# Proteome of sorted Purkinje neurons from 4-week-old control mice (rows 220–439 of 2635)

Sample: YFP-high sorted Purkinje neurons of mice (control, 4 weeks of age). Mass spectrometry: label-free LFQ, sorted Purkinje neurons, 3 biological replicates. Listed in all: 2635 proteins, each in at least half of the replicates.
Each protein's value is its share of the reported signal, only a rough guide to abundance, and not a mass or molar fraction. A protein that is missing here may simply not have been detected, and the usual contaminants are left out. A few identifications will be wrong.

  Ca8 (Carbonic anhydrase-related protein)  810 ppm
  Ndufs5 (NADH dehydrogenase [ubiquinone] iron-sulfur protein 5)  800 ppm
  Septin3 (Neuronal-specific septin-3)  790 ppm
  Mtco2 (Cytochrome c oxidase subunit 2)  790 ppm
  Ndufa2 (NADH dehydrogenase [ubiquinone] 1 alpha subcomplex subunit 2)  780 ppm
  Sh3gl1 (Endophilin-A2)  780 ppm
  Ndufa6 (NADH dehydrogenase [ubiquinone] 1 alpha subcomplex subunit 6)  770 ppm
  Calb2 (Calretinin)  770 ppm
  Prdx2 (Peroxiredoxin-2)  760 ppm
  Rpl6 (Large ribosomal subunit protein eL6)  740 ppm
  Cplx2 (Complexin-2)  740 ppm
  Srcin1 (SRC kinase signaling inhibitor 1)  740 ppm
  Prdx3 (Thioredoxin-dependent peroxide reductase, mitochondrial)  740 ppm
  Anxa5 (Annexin A5)  730 ppm
  Actb (Actin, cytoplasmic 1)  730 ppm
  Atp5if1 (ATPase inhibitor, mitochondrial)  730 ppm
  Etfb (Electron transfer flavoprotein subunit beta)  730 ppm
  Rps8 (Small ribosomal subunit protein eS8)  730 ppm
  Cadm3 (Cell adhesion molecule 3)  730 ppm
  Atp5mg (ATP synthase F(0) complex subunit g, mitochondrial)  720 ppm
  Echs1 (Enoyl-CoA hydratase, mitochondrial)  720 ppm
  Rab3a (Ras-related protein Rab-3A)  710 ppm
  Atp2b3 (Calcium-transporting ATPase)  710 ppm
  Ndufs8 (NADH dehydrogenase [ubiquinone] iron-sulfur protein 8, mitochondrial)  710 ppm
  Gdi2 (Rab GDP dissociation inhibitor beta)  700 ppm
  Map1a (Microtubule-associated protein 1A)  700 ppm
  Pclo (Protein piccolo)  690 ppm
  Eef2 (Elongation factor 2)  690 ppm
  Cox7a2 (Cytochrome c oxidase subunit 7A2, mitochondrial)  690 ppm
  Map1b (Microtubule-associated protein 1B)  680 ppm
  P4hb (Protein disulfide-isomerase)  680 ppm
  Tkt (Transketolase)  680 ppm
  Rpl3 (Large ribosomal subunit protein uL3)  670 ppm
  Rpl7a (Large ribosomal subunit protein eL8)  670 ppm
  Dpysl3 (Dihydropyrimidinase-related protein 3)  660 ppm
  Basp1 (Brain acid soluble protein 1)  650 ppm
  Dgkz (Diacylglycerol kinase zeta)  640 ppm
  Ndufa13 (NADH dehydrogenase [ubiquinone] 1 alpha subcomplex subunit 13)  640 ppm
  Ppp3ca (Protein phosphatase 3 catalytic subunit alpha)  640 ppm
  Vdac3 (Non-selective voltage-gated ion channel VDAC3)  630 ppm
  Sod1 (Superoxide dismutase [Cu-Zn])  630 ppm
  Wdr1 (WD repeat-containing protein 1)  630 ppm
  Erc1 (ELKS/Rab6-interacting/CAST family member 1)  630 ppm
  Ndufv2 (NADH dehydrogenase [ubiquinone] flavoprotein 2, mitochondrial)  620 ppm
  Rpsa (Small ribosomal subunit protein uS2)  620 ppm
  Prrt2 (Proline-rich transmembrane protein 2)  620 ppm
  Rps7 (Small ribosomal subunit protein eS7)  620 ppm
  Rpl10/Rpl10l (Large ribosomal subunit protein uL16)  620 ppm
  Nipsnap1 (Protein NipSnap homolog 1)  610 ppm
  Ndufs2 (NADH dehydrogenase [ubiquinone] iron-sulfur protein 2, mitochondrial)  600 ppm
  Rpl13 (Large ribosomal subunit protein eL13)  600 ppm
  Cisd1 (CDGSH iron-sulfur domain-containing protein 1)  600 ppm
  Rps18 (Small ribosomal subunit protein uS13)  600 ppm
  Gpd2 (Glycerol-3-phosphate dehydrogenase, mitochondrial)  600 ppm
  Rps11 (Small ribosomal subunit protein uS17)  600 ppm
  Arhgdia (Rho GDP-dissociation inhibitor 1)  580 ppm
  Rpl28 (Large ribosomal subunit protein eL28)  580 ppm
  Epb41l3 (Band 4.1-like protein 3)  580 ppm
  Ncam1 (Neural cell adhesion molecule 1)  580 ppm
  Sccpdh (Saccharopine dehydrogenase-like oxidoreductase)  570 ppm
  Syt1 (Synaptotagmin-1)  570 ppm
  Napg (Gamma-soluble NSF attachment protein)  570 ppm
  Sorl1 (Sortilin-related receptor)  570 ppm
  Hyou1 (Hypoxia up-regulated protein 1)  560 ppm
  Myl6 (Myosin light polypeptide 6)  560 ppm
  Tpm1 (Tropomyosin 1, alpha)  560 ppm
  Rpl5 (Large ribosomal subunit protein uL18)  560 ppm
  Rps3a (Small ribosomal subunit protein eS1)  560 ppm
  Auh (Methylglutaconyl-CoA hydratase, mitochondrial)  560 ppm
  Rpl17 (Large ribosomal subunit protein uL22)  560 ppm
  Erp44 (Endoplasmic reticulum resident protein 44)  550 ppm
  Rpl4 (Large ribosomal subunit protein uL4)  550 ppm
  Rpl8 (Large ribosomal subunit protein uL2)  550 ppm
  Park7 (Parkinson disease protein 7 homolog)  540 ppm
  Lap3 (Cytosol aminopeptidase)  540 ppm
  Amph (Amphiphysin)  540 ppm
  Ppp2r1a (Serine/threonine-protein phosphatase 2A 65 kDa regulatory subunit A alpha isoform)  540 ppm
  Slc25a22 (Mitochondrial glutamate carrier 1)  540 ppm
  Gap43 (Neuromodulin)  540 ppm
  Gnb2 (Guanine nucleotide-binding protein G(I)/G(S)/G(T) subunit beta-2)  540 ppm
  Uqcr10 (Cytochrome b-c1 complex subunit 9)  540 ppm
  Sh3glb2 (Endophilin-B2)  530 ppm
  Rpn1 (Dolichyl-diphosphooligosaccharide--protein glycosyltransferase subunit 1)  530 ppm
  Ndufs6 (NADH dehydrogenase [ubiquinone] iron-sulfur protein 6, mitochondrial)  530 ppm
  Rpl18 (Large ribosomal subunit protein eL18)  530 ppm
  Dpysl5 (Dihydropyrimidinase-related protein 5)  530 ppm
  Kif5c (Kinesin heavy chain isoform 5C)  520 ppm
  Tagln3 (Transgelin-3)  520 ppm
  Hnrnpu (Heterogeneous nuclear ribonucleoprotein U)  520 ppm
  Fabp7 (Fatty acid-binding protein, brain)  520 ppm
  Rpl21 (Large ribosomal subunit protein eL21)  510 ppm
  Rps19 (Small ribosomal subunit protein eS19)  510 ppm
  Cycs (Cytochrome c, somatic)  510 ppm
  Ap2m1 (AP-2 complex subunit mu)  510 ppm
  Mag (Myelin-associated glycoprotein)  510 ppm
  Sfxn3 (Sideroflexin-3)  510 ppm
  Cltb (Clathrin light chain B)  510 ppm
  Clta (Clathrin light chain)  500 ppm
  Hibadh (3-hydroxyisobutyrate dehydrogenase, mitochondrial)  500 ppm
  Rpl26 (Large ribosomal subunit protein uL24)  500 ppm
  Hnrnpa2b1 (Heterogeneous nuclear ribonucleoproteins A2/B1)  500 ppm
  Snap91 (Clathrin coat assembly protein AP180)  500 ppm
  Ap2a2 (AP-2 complex subunit alpha-2)  500 ppm
  Uchl1 (Ubiquitin carboxyl-terminal hydrolase isozyme L1)  500 ppm
  Hint1 (Adenosine 5'-monophosphoramidase HINT1)  500 ppm
  Hadha (Trifunctional enzyme subunit alpha, mitochondrial)  500 ppm
  Ndrg2 (Protein NDRG2)  500 ppm
  Vim (Vimentin)  500 ppm
  Pvalb (Parvalbumin alpha)  500 ppm
  Rpl35 (Large ribosomal subunit protein uL29)  490 ppm
  Pdia6 (Protein disulfide-isomerase A6)  490 ppm
  Stip1 (Stress-induced-phosphoprotein 1)  490 ppm
  Sncb (Beta-synuclein)  480 ppm
  Acot7 (Cytosolic acyl coenzyme A thioester hydrolase)  480 ppm
  Psd3 (PH and SEC7 domain-containing protein 3)  470 ppm
  Atp6v1d (V-type proton ATPase subunit D)  470 ppm
  Nomo1 (BOS complex subunit NOMO1)  470 ppm
  Aifm1 (Apoptosis-inducing factor 1, mitochondrial)  470 ppm
  Rps27a (Ubiquitin-ribosomal protein eS31 fusion protein)  460 ppm
  Septin5 (Septin-5)  460 ppm
  Pura (Transcriptional activator protein Pur-alpha)  460 ppm
  Add1 (Alpha-adducin)  450 ppm
  Septin11 (Septin-11)  450 ppm
  Hspa4 (Heat shock 70 kDa protein 4)  450 ppm
  Gnaq (Guanine nucleotide-binding protein G(q) subunit alpha)  450 ppm
  H1-4 (Histone H1.4)  450 ppm
  Gstm1 (Glutathione S-transferase Mu 1)  450 ppm
  Mpp3 (MAGUK p55 subfamily member 3)  450 ppm
  Gstp1 (Glutathione S-transferase P 1)  440 ppm
  Napb (Beta-soluble NSF attachment protein)  440 ppm
  Rps4x (Small ribosomal subunit protein eS4)  440 ppm
  Fkbp2 (Peptidyl-prolyl cis-trans isomerase FKBP2)  440 ppm
  Pdhx (Pyruvate dehydrogenase protein X component, mitochondrial)  440 ppm
  Sfn (14-3-3 protein sigma)  440 ppm, found in 2 of 3
  Tmed10 (Transmembrane emp24 domain-containing protein 10)  440 ppm
  Dner (Delta and Notch-like epidermal growth factor-related receptor)  440 ppm
  Sv2a (Synaptic vesicle glycoprotein 2A)  430 ppm
  Fabp5 (Fatty acid-binding protein 5)  430 ppm
  Ddah2 (Putative hydrolase DDAH2)  430 ppm
  H3c1 (Histone H3.1)  430 ppm
  Rps6 (Small ribosomal subunit protein eS6)  420 ppm
  Ncln (BOS complex subunit NCLN)  420 ppm
  Ndufb6 (NADH dehydrogenase [ubiquinone] 1 beta subcomplex subunit 6)  420 ppm
  Bin1 (Myc box-dependent-interacting protein 1)  410 ppm
  Cntn1 (Contactin-1)  410 ppm
  Ak1 (Adenylate kinase isoenzyme 1)  410 ppm
  Rtn1 (Reticulon-1)  410 ppm
  Septin4 (Septin-4)  410 ppm
  Ube2o ((E3-independent) E2 ubiquitin-conjugating enzyme UBE2O)  410 ppm
  Lonp1 (Lon protease homolog, mitochondrial)  410 ppm
  Slc4a4 (Anion exchange protein)  400 ppm
  Ganab (Neutral alpha-glucosidase AB)  400 ppm
  Etfdh (Electron transfer flavoprotein-ubiquinone oxidoreductase, mitochondrial)  400 ppm
  Rpl22 (Large ribosomal subunit protein eL22)  400 ppm
  Marcks (Myristoylated alanine-rich C-kinase substrate)  400 ppm
  Ctsd (Cathepsin D)  400 ppm
  Cadps2 (Calcium-dependent secretion activator 2)  400 ppm
  Pdia4 (Protein disulfide-isomerase A4)  400 ppm
  Hspa4l (Heat shock 70 kDa protein 4L)  390 ppm
  Sirt2 (NAD-dependent protein deacetylase sirtuin-2)  390 ppm
  Ndufs3 (NADH dehydrogenase [ubiquinone] iron-sulfur protein 3, mitochondrial)  390 ppm
  Slc25a11 (Mitochondrial 2-oxoglutarate/malate carrier protein)  390 ppm
  Rpl32 (Large ribosomal subunit protein eL32)  390 ppm
  Coro1c (Coronin-1C)  390 ppm
  Map6 (Microtubule-associated protein 6)  390 ppm
  Hnrnpa3 (Heterogeneous nuclear ribonucleoprotein A3)  380 ppm
  Slc1a2 (Excitatory amino acid transporter 2)  380 ppm
  Rpl10a (Large ribosomal subunit protein uL1)  380 ppm
  Atp6v1h (V-type proton ATPase subunit H)  380 ppm
  Letm1 (Mitochondrial proton/calcium exchanger protein)  380 ppm
  Dlg2 (Disks large homolog 2)  380 ppm
  Prdx1 (Peroxiredoxin-1)  380 ppm
  Rps16 (Small ribosomal subunit protein uS9)  380 ppm
  Tppp (Tubulin polymerization-promoting protein)  380 ppm
  Rpl27a (Large ribosomal subunit protein uL15)  380 ppm
  Myh9 (Myosin-9)  370 ppm
  Hpcal1 (Hippocalcin-like protein 1)  370 ppm
  Mif (Macrophage migration inhibitory factor)  370 ppm
  Ehd1 (EH domain-containing protein 1)  370 ppm
  Ahcyl1 (S-adenosylhomocysteine hydrolase-like protein 1)  370 ppm
  Ndufb3 (NADH dehydrogenase [ubiquinone] 1 beta subcomplex subunit 3)  370 ppm
  Rab11b/Rab11a (Ras-related protein Rab-11B)  360 ppm
  Rps9 (Small ribosomal subunit protein uS4)  360 ppm
  Rpl11 (Large ribosomal subunit protein uL5)  360 ppm
  Rpl18a (Large ribosomal subunit protein eL20)  350 ppm
  Fasn (Fatty acid synthase)  350 ppm
  Ndufb5 (NADH dehydrogenase [ubiquinone] 1 beta subcomplex subunit 5, mitochondrial)  350 ppm
  Purb (Transcriptional regulator protein Pur-beta)  340 ppm
  Rab1a (Ras-related protein Rab-1A)  340 ppm
  Cend1 (Cell cycle exit and neuronal differentiation protein 1)  340 ppm
  Ndufc2 (NADH dehydrogenase [ubiquinone] 1 subunit C2)  340 ppm
  Gls (Glutaminase kidney isoform, mitochondrial)  340 ppm
  Tubb6 (Tubulin beta-6 chain)  330 ppm, found in 2 of 3
  Coro1a (Coronin-1A)  330 ppm
  Scrn1 (Secernin-1)  330 ppm
  Nceh1 (Neutral cholesterol ester hydrolase 1)  330 ppm
  Kiaa0513 (Uncharacterized protein KIAA0513)  330 ppm
  Slc3a2 (Amino acid transporter heavy chain SLC3A2)  320 ppm
  Lasp1 (LIM and SH3 domain protein 1)  320 ppm
  Serpinc1 (Antithrombin-III)  320 ppm
  Hadhb (Trifunctional enzyme subunit beta, mitochondrial)  320 ppm
  Hibch (3-hydroxyisobutyryl-CoA hydrolase, mitochondrial)  320 ppm
  Ktn1 (Kinectin)  320 ppm
  Lmnb1 (Lamin-B1)  320 ppm
  Prkcsh (Glucosidase 2 subunit beta)  310 ppm
  Calb1 (Calbindin)  310 ppm
  Pcmt1 (Protein-L-isoaspartate(D-aspartate) O-methyltransferase)  310 ppm
  Qdpr (Dihydropteridine reductase)  310 ppm
  Rps3 (Small ribosomal subunit protein uS3)  310 ppm
  Ndufb11 (NADH dehydrogenase [ubiquinone] 1 beta subcomplex subunit 11, mitochondrial)  310 ppm
  Kgd4 (Alpha-ketoglutarate dehydrogenase component 4)  300 ppm
  Rpl23a (Large ribosomal subunit protein uL23)  300 ppm
  Slc12a5 (Solute carrier family 12 member 5)  300 ppm
  Bphl (Serine hydrolase BPHL)  300 ppm
  Rpl14 (Large ribosomal subunit protein eL14)  300 ppm
  Rpl19 (Large ribosomal subunit protein eL19)  300 ppm
  Rpl7 (Large ribosomal subunit protein uL30)  300 ppm
  Dnm1l (Dynamin-1-like protein)  300 ppm
  Rpl27 (Large ribosomal subunit protein eL27)  300 ppm
  Atad3a (ATPase family AAA domain-containing protein 3A)  300 ppm